## Nptn Neuroplastin in Rattus norvegicus [P97546]

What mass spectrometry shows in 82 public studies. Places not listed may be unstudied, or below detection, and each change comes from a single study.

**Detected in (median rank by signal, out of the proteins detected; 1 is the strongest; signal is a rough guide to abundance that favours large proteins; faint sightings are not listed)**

- blood — rank 96 of 1400 (1 study)
- medial amygdala — rank 180 of 4500 (1 study)
- brain — rank 200 of 3200 (9 studies, middle half 160 to 340)
- neocortex — rank 210 of 3300 (1 study)
- hippocampus — rank 250 of 4000 (11 studies, middle half 210 to 370)
- spinal cord — rank 330 of 5500 (4 studies, 180 to 400)
- medial prefrontal cortex — rank 320 of 4500 (1 study)
- lateral septum — rank 300 of 3800 (1 study)
- frontal cortex — rank 410 of 5800 (2 studies, 260 to 560)
- cerebral cortex — rank 350 of 3900 (1 study)
- visual cortex — rank 290 of 1900 (1 study)
- nucleus accumbens — rank 510 of 5900 (2 studies, 430 to 600)
- urine — rank 330 of 1900 (1 study)
- retina — rank 230 of 520 (2 studies)
- spinal dorsal horn — rank 420 of 1700 (1 study)
- cortical neurons — rank 660 of 3300 (2 studies, 420 to 900)
- lung — rank 820 of 5100 (3 studies, 380 to 910)
- intestinal fluid — rank 260 of 480 (1 study)
- INS-1 cells — rank 920 of 5000 (1 study)
- R28 cells — rank 860 of 4200 (1 study)
- trigeminal ganglion — rank 1100 of 4800 (1 study)
- bone marrow mesenchymal stromal cells — rank 1500 of 7300 (1 study)
- glomerulus — rank 1400 of 6200 (1 study)
- kidney — rank 1100 of 4000 (6 studies, 720 to 1700)
- NR8383 cells — rank 1100 of 3700 (2 studies, 720 to 1500)
- cerebellum molecular layer — rank 1300 of 5100 (1 study)
- atrial cardiomyocytes — rank 1200 of 4400 (1 study)
- INS-1E cells — rank 1900 of 10000 (1 study)
- cardiomyocytes — rank 1200 of 4000 (1 study)
- colon — rank 810 of 1800 (1 study)
- cultured neuronal cells — rank 1500 of 6300 (1 study)
- skeletal muscle — rank 1000 of 2600 (2 studies, 910 to 1200)
- neurointermediate lobe of pituitary — rank 1800 of 7400 (2 studies, 1600 to 2000)
- kidney tubules — rank 1700 of 5900 (1 study)
- testis — rank 1500 of 4200 (2 studies, 1400 to 1600)
- cochlea — rank 1100 of 2000 (1 study)
- submandibular gland — rank 1600 of 4700 (1 study)
- spleen — rank 1200 of 2600 (1 study)
- PC12 cells — rank 1500 of 3600 (1 study)
- Sertoli cells — rank 1800 of 4400 (1 study)
- RCS cells — rank 1800 of 3400 (1 study)
- liver — rank 2000 of 3700 (5 studies, 1700 to 2700)
- thymus — rank 2100 of 3800 (1 study)
- primitive heart tube — rank 3000 of 7100 (1 study)
- right ventricle — rank 2600 of 5300 (1 study)
- left ventricle — rank 2700 of 5400 (1 study)
- oligodendrocyte precursor cells — rank 2200 of 3400 (1 study)
- left atrium — rank 2800 of 5600 (1 study)
- right atrium — rank 2900 of 5700 (1 study)
- heart — rank 3000 of 5500 (4 studies, 2300 to 3300)
- cerebellar white matter — rank 2800 of 4900 (1 study)
- heart primordium — rank 3500 of 7200 (1 study)
- spermatids — rank 2800 of 4200 (1 study)
- spermatocytes — rank 2900 of 4300 (1 study)

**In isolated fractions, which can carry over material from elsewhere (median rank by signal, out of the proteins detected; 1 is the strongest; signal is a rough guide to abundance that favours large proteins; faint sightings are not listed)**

- cortical neurons, cell surface — rank 5 of 830 (1 study)
- hippocampus, synaptoneurosomes — rank 91 of 3800 (1 study)
- striatum, membranes — rank 160 of 2400 (1 study)
- hippocampus, synaptosomes — rank 220 of 2100 (1 study)
- frontal cortex, synaptosomes — rank 410 of 6700 (1 study)
- cultured neurons, membranes — rank 270 of 2300 (1 study)
- L6 myoblasts, membranes — rank 590 of 6200 (1 study)
- prefrontal cortex, non-synaptic mitochondria — rank 260 of 960 (1 study)
- brain, synaptic vesicles — rank 400 of 2300 (2 studies, 270 to 540)
- prefrontal cortex, synaptosomes — rank 410 of 1800 (1 study)
- cultured neuronal cells, culture medium — rank 540 of 2900 (1 study)
- INS-1E cells, nucleus — rank 1600 of 9300 (1 study)
- INS-1E cells, membranes — rank 1900 of 9300 (1 study)

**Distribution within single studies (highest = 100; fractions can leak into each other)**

- brain 100, lung 9, kidney 5, skeletal muscle 4, down to testis 2
- lung 100, kidney 67, skeletal muscle 36, testis 22
- fractions of INS-1E cells: nucleus 100, whole 67, membranes 52, cytoplasm 4

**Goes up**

- angiotumoroid (tumor cells plus microvascular fragments) vs tumor cell spheroid, in angiotumoroids of primary rat breast tumor cells co-cultured with adipose-derived microvascular fragments in low-attachment culture vs spheroids of primary rat breast tumor cells grown in low-attachment culture: 2.1-fold (n=4)
- Tbx18 transduction vs GFP transduction, in neonatal rat ventricular myocytes in culture: 1.4-fold (n=5)

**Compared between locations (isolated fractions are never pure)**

- synaptic vesicle fraction vs synaptosome fraction, in Rattus norvegicus brain: 2.8-fold lower (n=3)
- brain vs liver, in Rattus norvegicus: quantified only in brain (n=3)
- cytoplasm vs total lysate, in Rattus norvegicus INS-1E cells: 18-fold lower (n=3)
- liver vs brain, in Rattus norvegicus: 16-fold lower (n=8, technical repeats)
- leg muscle vs kidney, in Rattus norvegicus: 1.7-fold lower (n=4)
- testis vs kidney, in Rattus norvegicus: 2.9-fold lower (n=4)